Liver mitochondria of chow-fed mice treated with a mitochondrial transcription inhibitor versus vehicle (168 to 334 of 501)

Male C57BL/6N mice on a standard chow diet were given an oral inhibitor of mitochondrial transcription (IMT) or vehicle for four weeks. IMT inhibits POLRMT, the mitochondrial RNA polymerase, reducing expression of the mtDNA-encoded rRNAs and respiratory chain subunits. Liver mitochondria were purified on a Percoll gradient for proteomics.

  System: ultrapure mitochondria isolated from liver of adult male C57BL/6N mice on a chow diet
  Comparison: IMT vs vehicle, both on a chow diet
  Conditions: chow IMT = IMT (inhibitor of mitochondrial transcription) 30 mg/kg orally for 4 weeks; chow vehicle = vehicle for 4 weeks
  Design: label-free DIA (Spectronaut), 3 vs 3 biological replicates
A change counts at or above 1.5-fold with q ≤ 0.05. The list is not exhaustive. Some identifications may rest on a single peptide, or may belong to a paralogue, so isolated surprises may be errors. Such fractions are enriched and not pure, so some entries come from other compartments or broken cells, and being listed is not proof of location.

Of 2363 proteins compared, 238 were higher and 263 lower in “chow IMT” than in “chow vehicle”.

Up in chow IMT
gene	description	fold_change
Nmnat3	Nicotinamide/nicotinic acid mononucleotide adenylyltransferase 3	1.8x
Timmdc1	Complex I assembly factor TIMMDC1, mitochondrial	1.8x
Mpc1	Mitochondrial pyruvate carrier 1	1.8x
Aldh3a2	Aldehyde dehydrogenase family 3 member A2	1.8x
Afg3l1	Mitochondrial inner membrane m-AAA protease component AFG3L1	1.8x
Ndufaf6	NADH dehydrogenase (ubiquinone) complex I, assembly factor 6	1.8x
Coa7	Cytochrome c oxidase assembly factor 7	1.8x
Ndufaf3	NADH dehydrogenase [ubiquinone] 1 alpha subcomplex assembly factor 3	1.8x
Trnt1	CCA tRNA nucleotidyltransferase 1, mitochondrial	1.8x
Cyb5b	Cytochrome b5 type B	1.8x
Dhodh	Dihydroorotate dehydrogenase (quinone), mitochondrial	1.8x
Timm22	Mitochondrial import inner membrane translocase subunit Tim22	1.8x
Etfrf1	Electron transfer flavoprotein regulatory factor 1	1.8x
Pex11a	Peroxisomal membrane protein 11A	1.8x
Maob	Amine oxidase [flavin-containing] B	1.8x
Cycs	Cytochrome c, somatic	1.8x
Mtres1	Mitochondrial transcription rescue factor 1	1.8x
Bckdha	2-oxoisovalerate dehydrogenase subunit alpha	1.8x
Pxmp4	Peroxisomal membrane protein 4	1.8x
Chchd2	Coiled-coil-helix-coiled-coil-helix domain-containing protein 2	1.7x
Sdr39u1	Epimerase family protein SDR39U1	1.7x
Tmem70	Transmembrane protein 70, mitochondrial	1.7x
Tdrd7	Tudor domain-containing protein 7	1.7x
Gpd2	Glycerol-3-phosphate dehydrogenase, mitochondrial	1.7x
Slc25a44	Solute carrier family 25 member 44	1.7x
Nipsnap3b	Protein NipSnap homolog 3B	1.7x
Sdha	Succinate dehydrogenase [ubiquinone] flavoprotein subunit, mitochondrial	1.7x
Mtfp1	Mitochondrial fission process protein 1	1.7x
Fam210a	Protein FAM210A	1.7x
Cyp7a1	Cytochrome P450 7A1	1.7x
Sdhb	Succinate dehydrogenase [ubiquinone] iron-sulfur subunit, mitochondrial	1.7x
Lyrm2	LYR motif-containing protein 2	1.7x
Cyp4f13	Cytochrome P450 CYP4F13	1.7x
Uqcc6	Ubiquinol-cytochrome c reductase complex assembly factor 6	1.7x
Acadm	Medium-chain specific acyl-CoA dehydrogenase, mitochondrial	1.7x
Tango2	Transport and Golgi organization 2 homolog	1.7x
Agk	Acylglycerol kinase, mitochondrial	1.7x
Mrm2	rRNA methyltransferase 2, mitochondrial	1.7x
Timm29	Mitochondrial import inner membrane translocase subunit Tim29	1.7x
0610012G03Rik	RIKEN cDNA 0610012G03 gene	1.7x
Mpv17	Mitochondrial inner membrane protein Mpv17	1.7x
Nme1	Nucleoside diphosphate kinase A	1.7x
Sugct	Succinyl-CoA:glutarate CoA-transferase	1.7x
Gpam	Glycerol-3-phosphate acyltransferase 1, mitochondrial	1.7x
Smim8	Small integral membrane protein 8	1.7x
Apoo	MICOS complex subunit Mic26	1.7x
Slc25a15	Mitochondrial ornithine transporter 1	1.7x
Kyat3	Kynurenine--oxoglutarate transaminase 3	1.7x
Slc25a1	Tricarboxylate transport protein, mitochondrial	1.7x
Atpaf1	ATP synthase mitochondrial F1 complex assembly factor 1	1.7x
Isoc2a	Isochorismatase domain-containing protein 2A	1.7x
Nars2	Asparaginyl-tRNA synthetase	1.7x
Tsfm	Elongation factor Ts, mitochondrial	1.7x
Opa1	Dynamin-like GTPase OPA1, mitochondrial	1.7x
Tmlhe	Trimethyllysine dioxygenase, mitochondrial	1.7x
Hax1	HCLS1-associated protein X-1	1.7x
Rmdn1	Regulator of microtubule dynamics protein 1	1.7x
Prxl2b	Prostamide/prostaglandin F synthase	1.7x
Etfb	Electron transfer flavoprotein subunit beta	1.7x
Fdxr	NADPH:adrenodoxin oxidoreductase, mitochondrial	1.6x
Micos10	MICOS complex subunit Mic10	1.6x
Stoml2	Stomatin-like protein 2, mitochondrial	1.6x
Slc25a3	Solute carrier family 25 member 3	1.6x
Slc25a11	Mitochondrial 2-oxoglutarate/malate carrier protein	1.6x
Chchd3	MICOS complex subunit Mic19	1.6x
Mars2	Methionine--tRNA ligase, mitochondrial	1.6x
Fam210b	Protein FAM210B, mitochondrial	1.6x
Comtd1	Catechol O-methyltransferase domain-containing protein 1	1.6x
Romo1	Reactive oxygen species modulator 1	1.6x
Vdac3	Non-selective voltage-gated ion channel VDAC3	1.6x
Samm50	Sorting and assembly machinery component 50 homolog	1.6x
Spg7	Mitochondrial inner membrane m-AAA protease component paraplegin	1.6x
Slc25a32	Solute carrier family 25 member 32	1.6x
Acad10	Acyl-CoA dehydrogenase family member 10	1.6x
Apool	MICOS complex subunit Mic27	1.6x
Triap1	TP53-regulated inhibitor of apoptosis 1	1.6x
Slc30a9	Proton-coupled zinc antiporter SLC30A9, mitochondrial	1.6x
Hadh	Hydroxyacyl-coenzyme A dehydrogenase, mitochondrial	1.6x
Mmab	Corrinoid adenosyltransferase MMAB	1.6x
Grpel1	GrpE protein homolog 1, mitochondrial	1.6x
Cisd1	CDGSH iron-sulfur domain-containing protein 1	1.6x
Fdps	Farnesyl pyrophosphate synthase	1.6x
Timm21	Mitochondrial import inner membrane translocase subunit Tim21	1.6x
Dnlz	DNL-type zinc finger protein	1.6x

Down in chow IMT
symbol	name	fold_change
Mrpl1	Large ribosomal subunit protein uL1m	3.4x
Ndufb8	NADH dehydrogenase [ubiquinone] 1 beta subcomplex subunit 8, mitochondrial	3.4x
Sec24d	Sec24-related gene family, member D (S. cerevisiae)	3.4x
Cd81	CD81 antigen	3.2x
Ctss	Cathepsin S	3.2x
Mrps10	Small ribosomal subunit protein uS10m	3.2x
Cox7c	Cytochrome c oxidase subunit 7C, mitochondrial	3.2x
Mrpl21	Large ribosomal subunit protein bL21m	3.2x
Cyp2c55	Cytochrome P450 2C55	3.1x
Tmem126b	Complex I assembly factor TMEM126B, mitochondrial	3.1x
Mrps31	Small ribosomal subunit protein mS31	3.1x
Ndufv2	NADH dehydrogenase [ubiquinone] flavoprotein 2, mitochondrial	3.1x
Mrpl49	Large ribosomal subunit protein mL49	3.1x
Ndufa10	NADH dehydrogenase [ubiquinone] 1 alpha subcomplex subunit 10, mitochondrial	3x
Cox4i1	Cytochrome c oxidase subunit 4 isoform 1, mitochondrial	3x
mt-Co3	Cytochrome c oxidase subunit 3	3x
Ndufs5	NADH dehydrogenase [ubiquinone] iron-sulfur protein 5	3x
Uqcrb	Cytochrome b-c1 complex subunit 7	3x
Ndufc2	NADH dehydrogenase [ubiquinone] 1 subunit C2	3x
Ndufb6	NADH dehydrogenase [ubiquinone] 1 beta subcomplex subunit 6	3x
Mrps28	Small ribosomal subunit protein bS1m	3x
Mrps27	Small ribosomal subunit protein mS27	2.9x
Ndufv3	NADH dehydrogenase [ubiquinone] flavoprotein 3, mitochondrial	2.9x
Ndufb7	NADH dehydrogenase [ubiquinone] 1 beta subcomplex subunit 7	2.9x
Uqcrc2	Cytochrome b-c1 complex subunit 2, mitochondrial	2.9x
Ndufa12	NADH dehydrogenase [ubiquinone] 1 alpha subcomplex subunit 12	2.8x
Ndufv1	NADH dehydrogenase [ubiquinone] flavoprotein 1, mitochondrial	2.8x
Ndufa4	Cytochrome c oxidase subunit NDUFA4	2.8x
Tpx2	Targeting protein for Xklp2	2.8x
Ndufs4	NADH dehydrogenase [ubiquinone] iron-sulfur protein 4, mitochondrial	2.8x
Cox5a	Cytochrome c oxidase subunit 5A, mitochondrial	2.8x
Ndufb9	NADH dehydrogenase [ubiquinone] 1 beta subcomplex subunit 9	2.8x
Ndufa13	NADH dehydrogenase [ubiquinone] 1 alpha subcomplex subunit 13	2.7x
Parva/Parvb	Alpha-parvin	2.7x
Ndufs1	NADH-ubiquinone oxidoreductase 75 kDa subunit, mitochondrial	2.7x
Myh9	Myosin-9	2.7x
Uqcrq	Cytochrome b-c1 complex subunit 8	2.7x
Apoa5	Apolipoprotein A-V	2.6x
Ndufb1	NADH dehydrogenase [ubiquinone] 1 beta subcomplex subunit 1	2.6x
Ndufs6	NADH dehydrogenase [ubiquinone] iron-sulfur protein 6, mitochondrial	2.6x
Uqcrc1	Cytochrome b-c1 complex subunit 1, mitochondrial	2.6x
Tfam	Transcription factor A, mitochondrial	2.6x
Mrpl37	Large ribosomal subunit protein mL37	2.6x
Uqcrfs1	Cytochrome b-c1 complex subunit Rieske, mitochondrial	2.5x
Ndufb4	NADH dehydrogenase [ubiquinone] 1 beta subcomplex subunit 4	2.5x
Rbm46/A1cf/Rbm47	Probable RNA-binding protein 46	2.5x
Sec14l4	SEC14-like protein 4	2.5x
Mup20	Major urinary protein 20	2.5x
Jup	Junction plakoglobin	2.5x
Mup7	Major urinary protein 7	2.4x
Ndufa7	NADH dehydrogenase [ubiquinone] 1 alpha subcomplex subunit 7	2.4x
Gas2	Growth arrest-specific protein 2	2.4x
Ndufa3	NADH dehydrogenase [ubiquinone] 1 alpha subcomplex subunit 3	2.3x
Ces2c	Acylcarnitine hydrolase	2.3x
Pth2	Tuberoinfundibular peptide of 39 residues	2.3x
Myo18a	Unconventional myosin-XVIIIa	2.3x
Ndufb3	NADH dehydrogenase [ubiquinone] 1 beta subcomplex subunit 3	2.3x
Ndufa11	NADH dehydrogenase [ubiquinone] 1 alpha subcomplex subunit 11	2.2x
Ndufa6	NADH dehydrogenase [ubiquinone] 1 alpha subcomplex subunit 6	2.2x
Sri	Sorcin	2.2x
Tefm	Transcription elongation factor, mitochondrial	2.2x
Apoh	Beta-2-glycoprotein 1	2.2x
Rala	Ras-related protein Ral-A	2.2x
Pabpc1	Polyadenylate-binding protein 1	2.2x
Cct3	T-complex protein 1 subunit gamma	2.2x
Myl12b	Myosin regulatory light chain 12B	2.2x
Sec24c	Sec24-related gene family, member C (S. cerevisiae)	2.2x
Rnase4	Ribonuclease 4	2.2x
Myl6	Myosin light polypeptide 6	2.2x
Stx4	Syntaxin-4	2.2x
Tomm34	Mitochondrial import receptor subunit TOM34	2.1x
Apol9b	Apolipoprotein L 9b	2.1x
Mtnd1	NADH-ubiquinone oxidoreductase chain 1	2.1x
Mrps34	Small ribosomal subunit protein mS34	2.1x
Mup17	Major urinary protein 17	2.1x
Pcdh1	Protocadherin 1	2.1x
Hdlbp	Vigilin	2.1x
C8b	Complement component C8 beta chain	2.1x
Dstn	Destrin	2.1x
Orm1	Alpha-1-acid glycoprotein 1	2x
Cyp3a25	Cytochrome P450 3A25	2x
Tufm	Elongation factor Tu, mitochondrial	2x
Hamp2/Hamp	Hepcidin-2	2x